== Ubr3 – E3 ubiquitin-protein ligase UBR3, Mus musculus ==

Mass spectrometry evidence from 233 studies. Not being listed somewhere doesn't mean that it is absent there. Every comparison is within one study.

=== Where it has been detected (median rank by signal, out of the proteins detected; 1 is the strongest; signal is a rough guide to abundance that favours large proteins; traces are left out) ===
mini-oocytes — #1400 of 6000 (1 study)
dorsal root ganglion — #1700 of 7900 (3 studies, 1100 to 3000)
cortical astrocytes — #1600 of 6500 (1 study)
brain endothelial cells — #1700 of 5500 (3 studies, 87 to 4900)
primary myoblasts — #1800 of 6000 (1 study)
heart left ventricle — #1700 of 5100 (2 studies, 1600 to 1800)
late 2-cell embryo — #1700 of 5200 (2 studies, 1600 to 1800)
CGR8 cells — #1900 of 6000 (1 study)
MII oocytes — #1800 of 5200 (2 studies)
diaphragm — #2000 of 6100 (1 study)
late 1-cell embryo — #1800 of 5200 (2 studies, 1700 to 1900)
NSC-34 cells — #2000 of 6300 (1 study)
pancreas — #2100 of 7000 (3 studies, 1000 to 4200)
spermatocytes — #2300 of 7000 (1 study)
lung fibroblasts — #2400 of 7100 (1 study)
cancer-associated fibroblasts — #2100 of 5500 (1 study)
full-grown oocytes — #1800 of 3800 (2 studies, 1600 to 2000)
immortalized macrophages — #2100 of 4900 (1 study)
podocytes — #2500 of 7400 (1 study)
N9 microglia — #2300 of 6300 (1 study)
embryo head — #2500 of 7400 (1 study)
oocytes — #1800 of 3700 (3 studies, 1700 to 2500)
B16-F10 cells — #2600 of 7400 (1 study)
quadriceps muscle — #1900 of 4200 (2 studies, 1900 to 2000)
glomeruli — #3100 of 9700 (1 study)
cortical neurons (Mus musculus with West Nile virus) — #2300 of 4800 (1 study)
muscle-tendon junction — #2000 of 3400 (1 study)
testis — #3000 of 7800 (4 studies, 1800 to 4400)
Hepa 1-6 cells — #3000 of 7800 (1 study)
cortical neurons — #2800 of 6900 (3 studies, 1600 to 4300)
brain — #2700 of 6000 (23 studies, middle half 2200 to 3300)
skeletal muscle — #2100 of 3500 (8 studies, middle half 1700 to 2400)
thalamus — #3300 of 8800 (1 study)
muscle — #2200 of 3500 (2 studies, 2000 to 2300)
gastrocnemius muscle — #2300 of 4100 (3 studies, 2000 to 2500)
ML-1 cells — #3100 of 7000 (1 study)
midbrain — #2600 of 5100 (1 study)
embryonic cerebral cortex — #2900 of 6200 (2 studies, 1700 to 4100)
prefrontal cortex — #2900 of 6200 (3 studies, 2200 to 3300)
right ventricle — #2600 of 4900 (3 studies, 2300 to 3100)
embryonic stem cells — #3100 of 7200 (7 studies, 2000 to 4400)
bone marrow-derived macrophages — #3300 of 7800 (3 studies, 2600 to 4200)
tibialis anterior muscle — #2000 of 3000 (1 study)
right atrium — #2800 of 5500 (2 studies, 2700 to 2900)
intestine — #2500 of 4500 (1 study)
retina — #3100 of 6700 (4 studies, 2500 to 3500)
soleus muscle — #2700 of 5000 (3 studies, 2600 to 3200)
blastocyst — #2700 of 5100 (2 studies, 2600 to 2900)
left atrium — #2800 of 5300 (2 studies)
tendon — #2300 of 3600 (1 study)
liver — #3100 of 6400 (26 studies, middle half 2500 to 4100)
B16 cells — #2900 of 5600 (1 study)
heart — #2800 of 4800 (14 studies, middle half 2300 to 3200)
cerebral cortex — #3300 of 6700 (6 studies, 1800 to 4600)
round spermatids — #3200 of 6100 (2 studies, 2000 to 4300)
left ventricle — #2800 of 4900 (4 studies, 2200 to 3000)
MIN6 cells — #3700 of 8300 (1 study)
hippocampus — #3300 of 6500 (11 studies, middle half 2900 to 4200)
MH22a cells — #3300 of 6300 (1 study)
activated CD4+ T cells — #2900 of 4600 (2 studies, 2700 to 3100)
hippocampal neurons — #3700 of 7300 (2 studies, 3500 to 3900)
activated B cells — #3800 of 7800 (2 studies, 3300 to 4400)
primary neurons — #4200 of 9200 (1 study)
kidney — #3700 of 7100 (8 studies, middle half 2500 to 4600)
astrocytes — #3600 of 6800 (2 studies, 2900 to 4300)
pancreatic epithelial cells — #3200 of 5400 (1 study)
nucleus accumbens — #3300 of 5400 (1 study)
B cells — #3800 of 7000 (2 studies, 3300 to 4200)
gonadal white adipocytes — #4000 of 7600 (1 study)
posterior presomitic mesoderm — #4000 of 7400 (1 study)
C2C12 myotubes — #3400 of 5300 (2 studies, 2400 to 4300)
forebrain — #4100 of 7600 (1 study)
cardiac outflow tract — #3700 of 6200 (1 study)
anterior presomitic mesoderm — #4100 of 7500 (1 study)
sciatic nerve — #3900 of 7000 (3 studies, 3600 to 4200)
striatum — #3800 of 6500 (5 studies, 2100 to 5200)
paw skin — #4000 of 6900 (2 studies, 3100 to 4800)
embryonic fibroblasts — #4000 of 6900 (7 studies, 2800 to 4500)
subcutaneous adipose tissue — #4500 of 8700 (1 study)
somites — #4200 of 7500 (1 study)
neocortex — #3500 of 5100 (1 study)
muscle stem cells — #4000 of 6900 (1 study)
thoracic aorta — #4300 of 7900 (1 study)
lung tumor — #3600 of 5500 (1 study)
cytotoxic T cells — #3800 of 6000 (1 study)
T cells — #4200 of 7400 (1 study)
spermatogonia — #4200 of 7300 (1 study)
pancreatic islets — #4500 of 8500 (2 studies, 4500 to 4600)
iKras PDAC cells — #3600 of 5100 (1 study)
lymph node T cells — #4200 of 7000 (1 study)
visceral adipose tissue — #4700 of 8700 (1 study)
MutuDC cells — #4000 of 6400 (1 study)
pancreatic cancer cells — #4300 of 7100 (1 study)
CD8+ T cells — #4300 of 7200 (4 studies, 2500 to 5100)
stomach — #4400 of 7700 (1 study)
spinal cord macrophages — #4700 of 8400 (1 study)
cerebellum — #4200 of 6700 (4 studies, 3500 to 4600)
kidney glomerulus — #4800 of 8800 (1 study)
colon epithelial cells — #4600 of 7700 (1 study)
cortex — #4300 of 6700 (1 study)
hypothalamus — #4400 of 7100 (3 studies, 4300 to 4800)
spleen — #4900 of 8600 (3 studies, 2900 to 5900)
Th2 cells — #4600 of 7200 (1 study)
ovary — #4800 of 7900 (1 study)
tenocytes — #4300 of 6200 (1 study)
brown adipose tissue — #4400 of 6600 (2 studies, 3600 to 5200)
lung — #4700 of 7400 (6 studies, 3300 to 6200)
colon — #5100 of 8700 (2 studies, 4300 to 6000)
liver sinusoidal endothelial cells — #4400 of 6500 (1 study)
fibroblasts — #4900 of 7900 (1 study)
microglia — #5100 of 8500 (2 studies, 4400 to 5700)
blood progenitor cells — #5000 of 8300 (1 study)
CD4+ T cells — #4700 of 7100 (1 study)
IMG microglial cells — #5400 of 8100 (1 study)

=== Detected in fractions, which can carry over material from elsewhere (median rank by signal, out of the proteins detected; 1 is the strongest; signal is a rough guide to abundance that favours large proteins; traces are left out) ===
heart left ventricle, soluble fraction — #1200 of 5500 (1 study)
gastrocnemius muscle, soluble fraction — #1200 of 4300 (1 study)
cerebral cortex, synaptoneurosomes — #2000 of 8600 (1 study)

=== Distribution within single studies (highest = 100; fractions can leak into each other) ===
dorsal root ganglion 100, dorsal spinal cord 41, paw skin 39, sciatic nerve 29
fractions of neural stem cells: cytosol 100, whole 66, nucleus 22

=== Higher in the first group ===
Dot1l knockout vs wild type — mouse CD8 T cells activated and expanded in culture for 8 days — 1.6x (n=4)
tirapazamine-resistant subline (kept in 5 µM tirapazamine) vs parental line — mouse MH22a hepatoma cells — 1.3x (n=3)
postnatal day 5 vs day 2 — oocytes isolated from mouse ovaries — 2.1x (n=6)
Psmb7 knockout vs ROSA control knockout, untreated — RAW264.7-Dox-Cas9 mouse macrophage cells with Cas9 induced by doxycycline — 2.2x (n=3)
Psmb7 knockout vs ROSA control knockout, both stimulated with LPS — RAW264.7-Dox-Cas9 mouse macrophage cells with Cas9 induced by doxycycline — 1.9x (n=3)

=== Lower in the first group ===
smooth muscle Srf knockout vs Cre-negative control — whole aorta of Srf-floxed mice treated with tamoxifen — 1.6x (n=6)
rapamycin vs no rapamycin, both with anti-IgM + anti-CD40 + IL-4 — primary B cells from mouse lymph nodes, activated in culture — 3.1x (n=3)
anti-IgM (40 h) vs naive — B cells purified from lymph nodes of adult C57BL/6 mice — 1.8x (n=3)
CYLD-deficient vs wild-type, day 3 of reprogramming — mouse embryonic fibroblasts and early iPSC colonies during reprogramming with Yamanaka factors — 2x (n=3)
CYLD-deficient vs wild-type, day 4 of reprogramming — mouse embryonic fibroblasts and early iPSC colonies during reprogramming with Yamanaka factors — 2.4x (n=3)
heterozygous Chchd10 mutant knock-in vs wild type — heart tissue of mice — 1.5x (n=4)
6-AN/Cys@ZIF-8 (24 h) vs untreated — mouse Hepa1-6 hepatoma cells — 1.6x (n=4)
450 mOsm/l medium vs 350 mOsm/l control, both at 37 °C — quiescent primary lung fibroblasts from mice, grown to confluence in culture — 1.4x (n=2)
IgE and IL-4 vs untreated — cultured primary mouse mast cells — 1.8x (n=4)
IgE, IL-4 and IL-33 vs untreated — cultured primary mouse mast cells — 1.7x (n=4)
cerulein-induced acute pancreatitis vs sham — pancreas of mice — 1.7x (n=6)
siRNA knockdown vs negative control siRNA — cultured NG2-positive pericytes from mouse skin — 1.7x (n=3)
zygotene vs leptotene spermatocytes — sorted male germ cells from mouse testis — 2x (n=3)

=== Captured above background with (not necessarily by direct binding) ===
R3 peptide pull-down vs A3 control peptide pull-down — pull-downs with biotinylated peptides from sciatic nerve axoplasm of mice — quantified only in R3 peptide (n=3)
R4 peptide pull-down vs N4 control peptide pull-down — pull-downs with biotinylated peptides from sciatic nerve axoplasm of mice — quantified only in R4 peptide (n=3)

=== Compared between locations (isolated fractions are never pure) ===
isolated brain endothelial cells vs full brain tissue — Mus musculus — 2x lower (n=4)
dorsal spinal cord vs dorsal root ganglia — Mus musculus — 2.4x lower (n=6)
kidney vs liver, ZT7 — Mus musculus nuclear extract — 2.3x lower (n=3)
lung vs liver, ZT7 — Mus musculus nuclear extract — 2.8x lower (n=3)
nucleus vs whole cell input — mouse neural stem cells — 3x lower (n=4)
nucleus vs cytosol — mouse neural stem cells — 4.5x lower (n=4)

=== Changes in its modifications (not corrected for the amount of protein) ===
S1055 phosphorylation (Q5U430): TrkC D240A;D242A knock-in vs wild type — cortex of 4-6 week-old mice — 1.4x higher (n=4)
S1055 phosphorylation (Q5U430): 32 °C vs 37 °C, both in 350 mOsm/l medium — quiescent primary lung fibroblasts from mice, grown to confluence in culture — 1.9x lower (n=2)